# sams-4, Probable S-adenosylmethionine synthase 4 in Caenorhabditis elegans [P50306]

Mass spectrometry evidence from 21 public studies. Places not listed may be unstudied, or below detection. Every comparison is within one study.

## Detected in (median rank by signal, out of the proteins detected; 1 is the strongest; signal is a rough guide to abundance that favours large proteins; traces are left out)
adult worm  rank 340 of 2100 (1 study)
L4 larva  rank 770 of 6000 (1 study)
gonad  rank 720 of 2500 (1 study)
intestine  rank 720 of 2100 (1 study)
whole body  rank 1100 of 5100 (5 studies, 690 to 1600)
whole animal  rank 1200 of 4700 (4 studies, 630 to 2600)
young adult  rank 1300 of 5200 (2 studies, 910 to 1800)
whole organism  rank 1500 of 4100 (6 studies, 410 to 1700)

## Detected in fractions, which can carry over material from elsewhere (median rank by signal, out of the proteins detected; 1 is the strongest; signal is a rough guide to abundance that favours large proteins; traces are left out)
whole-animal lysate, soluble fraction  rank 1100 of 4000 (1 study)

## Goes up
added Sip1 vs no added chaperone [soluble fraction of lysate from non-synchronized hsp-17 deletion Caenorhabditis elegans heated at 37 °C]: 1.6-fold (n=4)
daf-2(e1370) vs wild type, both at day 15 of adulthood [whole adult C. elegans worms]: 1.9-fold (n=4)

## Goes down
adult day 10 vs adult day 1 [single whole adult Caenorhabditis elegans worms]: 2-fold (n=10)
adult day 5 vs adult day 1 [single whole adult Caenorhabditis elegans worms]: 3.1-fold (n=11)
vhl-1(ok161) mutant vs wild type [young adult Caenorhabditis elegans worms]: 2-fold (n=3)